Title: ATP25 ATPase synthesis protein 25, mitochondrial, Saccharomyces cerevisiae

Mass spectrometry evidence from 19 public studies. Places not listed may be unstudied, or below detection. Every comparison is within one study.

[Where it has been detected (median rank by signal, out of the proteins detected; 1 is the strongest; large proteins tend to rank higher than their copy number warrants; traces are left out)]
* cultured cells — #2000 of 3700 (10 studies, middle half 1600 to 2500)

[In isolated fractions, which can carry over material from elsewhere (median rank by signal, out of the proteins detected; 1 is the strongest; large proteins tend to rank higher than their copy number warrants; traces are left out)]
* cultured cells, mitochondria — #400 of 2000 (2 studies, 290 to 510)

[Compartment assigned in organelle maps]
* mitochondrion — yeast cells

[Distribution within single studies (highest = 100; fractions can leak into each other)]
* fractions of cultured cells: 3,000 g pellet 100, 1,000 g pellet 80, 6,000 g pellet 13

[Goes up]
* oleate vs glucose as carbon source [whole cells of Saccharomyces cerevisiae strain BY4741]: 2.5× (n=4)

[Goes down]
* ups1Δ vs wild type [Saccharomyces cerevisiae cells grown in synthetic complete glucose medium]: 5× (n=4)

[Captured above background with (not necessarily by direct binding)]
* HA-PUB1 WT pull-down vs background control pull-down [anti-HA pull-downs from Saccharomyces cerevisiae cell lysates]: 6.4× (n=5)
* FLAG-tagged Jlp2 pull-down vs HA-tagged Jlp2 control [anti-FLAG pull-downs from Saccharomyces cerevisiae cells]: 17× (n=4)
* DestniID-Odc1 proximity labeling vs empty-vector control [streptavidin pull-downs of desthiobiotin-labeled proteins from Saccharomyces cerevisiae cells]: quantified only in DestniID-Odc1 (n=3)
* Phb2-FLAG pull-down vs untagged wild-type control, LDS elution [anti-FLAG pull-downs from lysed mitochondria of Saccharomyces cerevisiae]: 4.9× (n=3)
* Aim11-HA pull-down vs empty vector [anti-HA immunoprecipitates from isolated mitochondria of Saccharomyces cerevisiae]: quantified only in Aim11-HA (n=2)